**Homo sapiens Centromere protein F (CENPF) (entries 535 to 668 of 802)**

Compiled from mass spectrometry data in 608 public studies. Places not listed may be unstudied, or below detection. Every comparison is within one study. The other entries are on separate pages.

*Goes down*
• human MCF7 breast cancer cells | STARD7 shRNA knockdown vs control shRNA | quantified only in control (n=3)
• human MCF7 breast cancer cells | long-term estrogen-deprived (LTED) cells in their own estrogen-free medium vs parental cells in normal medium | 1.6x (n=3)
• human MCF7 breast cancer cells | long-term estrogen deprivation vs parental regular medium | 1.7x (n=3)
• human MD55A3 melanoma cells | IFNγ (250 U/ml, 48 h) vs untreated | 2.6x (n=2)
• human MDA-MB-231 breast cancer cells | CD44 siRNA knockdown vs control | 1.9x (n=3)
• human MDA-MB-231 breast cancer cells | palbociclib (7 days) vs DMSO, in serum-containing medium | 2.8x (n=2)
• human MDA-MB-231 breast cancer cells | palbociclib (7 days) vs DMSO, serum-free medium for the last 24 h | 2.9x (n=3)
• human MDA-MB-231 breast cancer cells | actinomycin D (18 h) vs untreated | 2.1x (n=5)
• Mel-167 circulating melanoma tumor cell line with doxycycline-inducible CTTN shRNA | doxycycline-induced CTTN knockdown vs uninduced | 4x (n=3)
• human MM.1S multiple myeloma cells | palbociclib (24 h) vs DMSO | 2.7x (n=2)
• human MM.1S multiple myeloma cells | YKL-06-102 (24 h) vs DMSO | 2.2x (n=2)
• human MM.1S multiple myeloma cells | E14 (1 µM, 18 h) vs DMSO | 2.6x (n=4)
• human MOLM-14 acute myeloid leukemia cells | 100 nM crenolanib vs DMSO control | 1.6x (n=3)
• human NB1 neuroblastoma cells | ALKAL2 with lorlatinib vs ALKAL2 alone, 24 h | 1.6x (n=2)
• human NCI-H1944 lung adenocarcinoma cells | IFN-γ (48 h) vs no IFN-γ, both with negative control siRNA | 1.4x (n=3)
• human NCI-H1944 lung adenocarcinoma cells | IFN-γ (24 h) vs no IFN-γ, both with PTP4A1 siRNA | 1.5x (n=3)
• human NCI-H1944 lung adenocarcinoma cells | IFN-γ (48 h) vs no IFN-γ, both with PTP4A1 siRNA | 2x (n=3)
• human NCI-H2030 lung cancer cells | CDS2 knockout vs control sgRNA | 1.7x (n=4)
• human NCI-H510 small cell lung cancer cells with doxycycline-inducible ONECUT2 | ONECUT2 induction with doxycycline vs uninduced | 2x (n=4)
• human OMM2.5 uveal melanoma cells expressing Cas9 with a doxycycline-inducible CDS2 sgRNA | doxycycline-induced CDS2 knockout vs DMSO vehicle | 4.2x (n=3)
• human PANC-1 pancreatic cancer cells | RMC-7977 (24 h) vs DMSO | 1.9x (n=3)
• human PANC-1 pancreatic cancer cells | RMC-7977 (168 h) vs DMSO | 2.2x (n=3)
• human pancreatic ductal adenocarcinoma cells | sotorasib (3 days) vs DMSO | 1.5x (n=3)
• human pancreatic ductal adenocarcinoma cells | sotorasib (5 days) vs DMSO | 1.5x (n=3)
• pancreatic cells differentiated in vitro from human embryonic stem cell line HUES8 | day 59 duct-like organoids vs day 13 pancreatic progenitors | 2.3x (n=3)
• human RC-K8 lymphoma cell clones | ZNF217 knockout vs wild type | 1.4x (n=4)
• human ReNcell neural stem cells differentiated into neurons | day 3 vs day 0 of neuronal induction, 2D culture | 3.9x (n=2)
• human ReNcell neural stem cells differentiated into neurons | day 8 vs day 0 of neuronal induction, 2D culture | 3.2x (n=2)
• human ReNcell neural stem cells differentiated into neurons | day 18 vs day 0 of neuronal induction, 2D culture | 2.6x (n=2)
• human ReNcell neural stem cells differentiated into neurons | day 3 vs day 0 of neuronal induction, 3D culture | 2x (n=2); this study has 2 more such comparisons
• human SH-SY5Y neuroblastoma cells | differentiated vs undifferentiated, wild type | 1.7x (n=3)
• human SH-SY5Y neuroblastoma cells | heterozygous USP7 knockout vs wild type, undifferentiated | 1.5x (n=3)
• human SH-SY5Y neuroblastoma cells | FT671 vs DMSO, undifferentiated | 1.9x (n=3)
• human SH-SY5Y neuroblastoma cells | retinoic acid then retinoic acid plus TPA in 10% FBS for 6 days vs undifferentiated | 2.5x (n=3)
• human SH-SY5Y neuroblastoma cells | retinoic acid then retinoic acid plus TPA in 3% FBS for 6 days vs undifferentiated | 1.6x (n=3)
• human SH-SY5Y neuroblastoma cells | differentiation for 10 days vs undifferentiated, wild type | 11x (n=3)
• human SKBR3 cells | 10-fold excess cysteine vs complete medium (24 h) | 2.8x (n=3)
• human SK-MEL-2 melanoma cells | CDS2 knockout vs control sgRNA | 1.5x (n=4)
• human SU-DHL-6 diffuse large B cell lymphoma cells | EZH2 inhibitor vs DMSO | 1.6x (n=4)
• patient-derived SU-DIPGXIII diffuse midline glioma cells | FB23-2 (8 µM, 24 h) vs DMSO | 3.8x (n=3)
• human SW1222 colorectal cancer cells | hypoxia vs normoxia, both at pH 6.4 | 4x (n=3)
• human SW1222 colorectal cancer cells | acidic pH 6.4 vs pH 7.4, both in hypoxia | 3.7x (n=3)
• human SW620 colorectal adenocarcinoma cells vs human SW480 colorectal adenocarcinoma cells | SW620 vs SW480 cells | 1.4x (n=3)
• intact dorsal forebrain-enriched telencephalic organoids grown from human H9 embryonic stem cells | day 60 vs day 40 | 1.4x (n=3)
• human naive pluripotent stem cells differentiated in 2D culture toward trophectoderm | 2% DMSO vs N2B27 medium without DMSO | 2x
• human U2OS osteosarcoma cells | Nutlin-3a (24 h) vs DMSO, in parental cells | 3.5x (n=10)
• chromatin fraction of human U2OS cells | H2O2 (60 min) vs untreated | 2x (n=4)
• human VCaP prostate cancer cells after 2 days in hormone-deprived medium | 1 nM R1881 for 28 h vs DMSO | 1.6x (n=3)
• human VL-17A cells (HepG2 derivative overexpressing alcohol dehydrogenase and CYP2E1) | 100 mM ethanol for 48 h vs untreated | 2.5x (n=5)
• human WaGa Merkel cell carcinoma cells | TA shRNA knockdown vs no knockdown, both with doxycycline for 9 days | quantified only in control (n=3)
• human WERI-RB1 retinoblastoma cells | etoposide-resistant WERI-ETOR vs parental WERI-RB1 | 2.2x (n=5)
• human WI-38 fibroblast cells | aging vs control | 5.8x

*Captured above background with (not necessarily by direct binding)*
• RIME pull-downs from human 42D enzalutamide-resistant prostate cancer cells | ARNTL pull-down vs IgG, enzalutamide-resistant 42D cells | quantified only in ARNTL 42D (n=4)
• anti-V5 pull-downs from human COV318 ovarian cancer cells | V5-CT45 pull-down vs V5 alone | 6.6x (n=3)
• streptavidin pull-downs of biotinylated proteins from human cells expressing APEX constructs | APEX-KCNK3 pull-down vs YFP or empty-vector control | quantified only in APEX-KCNK3 (n=3)
• EdU-labelled chromatin pull-downs from human cultured cells | 1 µM EdU vs no EdU | quantified only in 1 µM EdU (n=3)
• streptavidin BioID pull-downs from human HEK293 T-REx Flp-In cells | BirA*-FTO pull-down vs NLS-BirA* | 2.4x (n=4)
• streptavidin pull-downs of biotinylated proteins from human HEK293 cells | APEX2-CFTR WT pull-down vs non-transfected cells | quantified only in APEX2-CFTR WT (n=3)
• anti-FLAG pull-downs of mitochondria from human HEK293 Flp-In T-REx cells | FLAG-TOM20 pull-down vs control pull-down | 2.1x (n=4)
• pull-downs from the nuclear fraction of DSP-crosslinked human HEK293-F cells | anti-CCT3 IP vs mock IgG IP, nuclear fraction | quantified only in nucleus CCT3 (n=4)
• streptavidin pull-downs from human HEK293T cells transiently expressing BirA* fusion proteins | BirA*-LSD1 pull-down vs BirA*-NLS | 5.3x (n=3)
• streptavidin pull-downs from human HEK293T cells transiently expressing BirA* fusion proteins | HDAC1-BirA* pull-down vs BirA*-NLS | 2.9x (n=3)
• streptavidin pull-downs from human HEK293T cells transiently expressing BirA* fusion proteins | BirA*-CoREST1 pull-down vs BirA*-NLS | 2.8x (n=3)
• streptavidin pull-downs from human HEK293T cells transiently expressing BirA* fusion proteins | BirA*-PHF21A pull-down vs BirA*-NLS | 16x (n=3)
• human 293T cells | organic solvent extraction followed by Ti4+-IMAC capture vs total cell lysate | 25x (n=3)
• anti-HA pull-downs from human Huh7.5 hepatoma cells | HA-tagged VCP pull-down vs empty-vector control pull-down, mock-infected | quantified only in VCP mock (n=5)
• centrosome-bait immunoprecipitates from iPSC-derived human neural stem cells (day 15) | CDK5RAP2 pull-down vs no-antibody control, DMSO-treated | quantified only in CDK5RAP2 DMSO (n=4)
• centrosome-bait immunoprecipitates from iPSC-derived human neural stem cells (day 15) | CEP63 pull-down vs no-antibody control, DMSO-treated | quantified only in CEP63 DMSO (n=4)
• centrosome-bait immunoprecipitates from iPSC-derived human neural stem cells (day 15) | CDK5RAP2 pull-down vs no-antibody control, both nocodazole-treated | quantified only in CDK5RAP2 nocodazole (n=4)
• ChIP pull-downs of crosslinked chromatin from human Jurkat cells | MYB ChIP vs IgG ChIP, both DMSO-treated | 2.4x (n=4)
• ChIP pull-downs of crosslinked chromatin from human Jurkat cells | MYB ChIP vs IgG ChIP, both dTAG-treated | 3.3x (n=4)
• anti-MFN2 immunoprecipitations from human MShef11 embryonic stem cells vs anti-IgG control immunoprecipitations from human MShef11 embryonic stem cells | MFN2 pull-down vs IgG control pull-down, in wild-type cells | quantified only in WT MFN2 IP (n=3)
• anti-V5 pull-downs from human OVCAR5 ovarian cancer cells | V5-CT45 pull-down vs V5 alone | quantified only in OVCAR5 V5-CT45 (n=3)
• streptavidin pull-downs of biotinylated proteins from human RPE1 cells stably expressing mCherry-p62 | miniTurbo-mCherry-p62 proximity labelling vs mCherry-p62 without miniTurbo | 4.2x (n=4)
• anti-FLAG pull-downs from human SW480 colon cancer cells | Flag-Tet2CD pull-down vs empty vector pull-down | quantified only in SW480 Tet2CD (n=3, technical repeats)
• anti-GFP pull-downs from human U2OS cells | GFP-TPX2 pull-down vs GFP alone | quantified only in GFP-TPX2 (n=3)
• anti-telomere-factor ChIP pull-downs of crosslinked chromatin from human U2OS cells | ZBTB48 ChIP vs IgG ChIP | 31x (n=4)
• streptavidin pull-downs from human U2OS Flp-In T-REx cells expressing TurboID fusions, induced with tetracycline for 24 h | TurboID-Δ133p53α pull-down vs TurboID alone | 2.3x (n=3)

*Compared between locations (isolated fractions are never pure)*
• Homo sapiens | cancer-associated fibroblasts vs cancer cell lines | 2.6x lower (n=3)
• Homo sapiens | fibroblasts vs iPSCs | 2.2x lower (n=3)
• Homo sapiens | foreskin fibroblasts vs H9 embryonic stem cells | 1.3x lower (n=3)
• Homo sapiens | foreskin fibroblasts vs HS980 embryonic stem cells | 1.5x lower (n=3)
• human HEK293T cells expressing cleavable epitope-tagged REEP5 | microsomes vs cell lysate | 1.5x lower (n=3)
• human HEK293T cells expressing cleavable epitope-tagged SEC61b | microsomes vs cell lysate | 2x lower (n=3)
• Homo sapiens | HepG2 cells vs PH5CH hepatocytes | 3.8x lower (n=3)
• Homo sapiens | HT-29 cells vs iPSCs | 1.4x lower (n=3)
• extracellular vesicles from conditioned medium of human Jurkat cells | 100,000 g pellet vs 10,000 g pellet | 12x lower (n=3)
• human neural stem cells | nucleus vs whole cell input | 3.5x higher (n=4)
• human neural stem cells | nucleus vs cytosol | 5.2x higher (n=4)
• Homo sapiens | RKO cells vs iPSCs | 1.5x lower (n=3)
• Homo sapiens | skull vs pelvis | 1.7x higher (n=15)

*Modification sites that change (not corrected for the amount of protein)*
• K1158 acetylation (P49454): human HAP1 cells | HDAC3 knockout with catalytically inactive HDAC3 vs wild type | 1.6x higher (n=3)
• K1229 acetylation (P49454): human HAP1 cells | MS-275 (3 µM, 24 h) vs untreated | 1.3x lower (n=3)
• K1229 acetylation (P49454): human HAP1 cells | HDAC3 knockout with catalytically inactive HDAC3 vs wild type | 1.6x higher (n=3)
• K1334 acetylation (P49454): human HAP1 cells | MS-275 (3 µM, 24 h) vs untreated | 1.3x lower (n=3)
• K1334 acetylation (P49454): human HAP1 cells | HDAC3 knockout with catalytically inactive HDAC3 vs wild type | 2x higher (n=3)
• K1341 acetylation (P49454): human HAP1 cells | MS-275 (3 µM, 24 h) vs untreated | 1.4x lower (n=3)
• K1341 acetylation (P49454): human HAP1 cells | HDAC3 knockout with catalytically inactive HDAC3 vs wild type | 2x higher (n=3)
• K1687 acetylation (P49454): human HAP1 cells | HDAC3 knockout with catalytically inactive HDAC3 vs wild type | 2x higher (n=3)
• K1876 acetylation (P49454): human HAP1 cells | HDAC3 knockout with catalytically inactive HDAC3 vs wild type | 1.6x higher (n=3)
• K1937 acetylation (P49454): human HAP1 cells | HDAC3 knockout with catalytically inactive HDAC3 vs wild type | 1.6x higher (n=3)
• K1983 acetylation (P49454): human HAP1 cells | HDAC3 knockout with catalytically inactive HDAC3 vs wild type | 1.7x higher (n=3)
• K2030 acetylation (P49454): human HAP1 cells | HDAC3 knockout with catalytically inactive HDAC3 vs wild type | 1.5x higher (n=3)
• K2771 acetylation (P49454): human HAP1 cells | HDAC3 knockout with catalytically inactive HDAC3 vs wild type | 1.5x higher (n=3)
• K2779 acetylation (P49454): human HAP1 cells | HDAC3 knockout with catalytically inactive HDAC3 vs wild type | 1.5x higher (n=3)
• K2800 acetylation (P49454): human HAP1 cells | HDAC3 knockout with catalytically inactive HDAC3 vs wild type | 1.3x higher (n=3)
• K2919 acetylation (P49454): human HAP1 cells | HDAC3 knockout with catalytically inactive HDAC3 vs wild type | 1.5x higher (n=3)
• K388 acetylation (P49454): human HAP1 cells | HDAC3 knockout with catalytically inactive HDAC3 vs wild type | 1.5x higher (n=3)
• K510 acetylation (P49454): human HAP1 cells | HDAC3 knockout with catalytically inactive HDAC3 vs wild type | 1.6x higher (n=3)
• K565 acetylation (P49454): human HAP1 cells | HDAC3 knockout with catalytically inactive HDAC3 vs wild type | 1.3x higher (n=3)
• K616 acetylation (P49454): human HAP1 cells | HDAC3 knockout with catalytically inactive HDAC3 vs wild type | 1.6x higher (n=3)
• S106 phosphorylation (P49454): human BL-2 Burkitt lymphoma cells | 30 min anti-IgM stimulation vs unstimulated, both with DMSO solvent | 1.4x lower (n=2)
• S1248 phosphorylation (P49454): human OVCAR5 ovarian cancer cells | cisplatin for 24 h vs untreated, V5 control cells | quantified only in V5 untreated (n=4)
• S1255 phosphorylation (P49454): human pancreatic ductal adenocarcinoma cells | copanlisib (24 h) vs vehicle control (24 h) | 1.8x lower (n=3)
• S1255 phosphorylation (P49454): human pancreatic ductal adenocarcinoma cells | copanlisib plus subasumstat (24 h) vs vehicle control (24 h) | 1.8x lower (n=3)
• S1324 phosphorylation (P49454): human BL-2 Burkitt lymphoma cells | 30 min anti-IgM stimulation vs unstimulated, both with DMSO solvent | 1.6x lower (n=2)
• S1324 phosphorylation (P49454): human PANC-1 pancreatic carcinoma cells | vvDD-IL2 vaccinia virus infection vs mock | 2x lower (n=4)
• S1324 phosphorylation (P49454): human SW-480 colorectal adenocarcinoma cells | LB-100 (4 µM, 12 h) vs untreated | 2.1x higher (n=4)
• S1554 phosphorylation (P49454): human retinal pigment epithelial cells | okadaic acid vs untreated | 2.4x higher (n=3)
• S160 phosphorylation (P49454): human PANC-1 pancreatic carcinoma cells | vvDD-IL2 vaccinia virus infection vs mock | 1.4x lower (n=4)
• S1651 phosphorylation (P49454): human BL-2 Burkitt lymphoma cells | 30 min anti-IgM stimulation vs unstimulated, both with DMSO solvent | 1.8x lower (n=2)
• S1651 phosphorylation (P49454): FACS-sorted erythroid cells from in vitro differentiation of human CD34+ hematopoietic stem and progenitor cells | orthochromatic stage vs polychromatophilic stage | 5.3x lower (n=4)
• S1651 phosphorylation (P49454): human pancreatic ductal adenocarcinoma cells | copanlisib plus subasumstat (24 h) vs vehicle control (24 h) | 1.8x lower (n=3)
• S1651 phosphorylation (P49454): human retinal pigment epithelial cells | okadaic acid vs untreated | 1.7x higher (n=3)
• S1652 phosphorylation (P49454): FACS-sorted erythroid cells from in vitro differentiation of human CD34+ hematopoietic stem and progenitor cells | orthochromatic stage vs polychromatophilic stage | 5.9x lower (n=4)
• S1654 phosphorylation (P49454): human retinal pigment epithelial cells | okadaic acid vs untreated | 1.8x higher (n=3)
• S1674 phosphorylation (P49454): human BL-2 Burkitt lymphoma cells | 30 min anti-IgM stimulation vs unstimulated, both with DMSO solvent | 1.8x lower (n=2)
• S1674 phosphorylation (P49454): human PANC-1 pancreatic carcinoma cells | vvDD-IL2 vaccinia virus infection vs mock | 1.8x lower (n=4)
• S1674 phosphorylation (P49454): human pancreatic ductal adenocarcinoma cells | copanlisib (24 h) vs vehicle control (24 h) | 2.1x lower (n=3)
• S1674 phosphorylation (P49454): human pancreatic ductal adenocarcinoma cells | copanlisib plus subasumstat (24 h) vs vehicle control (24 h) | 2x lower (n=3)
• S1722 phosphorylation (P49454): human 59M ovarian cancer cells | CT45 siRNA vs control siRNA, carboplatin | 2.1x higher (n=4)
• S1722 phosphorylation (P49454): human PANC-1 pancreatic carcinoma cells | vvDD-IL2 vaccinia virus infection vs mock | 1.7x higher (n=4)
• S1726 phosphorylation (P49454): human 59M ovarian cancer cells | CT45 siRNA vs control siRNA, carboplatin | 2x higher (n=4)
• S1726 phosphorylation (P49454): human OVCAR5 ovarian cancer cells | cisplatin for 24 h vs untreated, V5 control cells | 3.2x higher (n=4)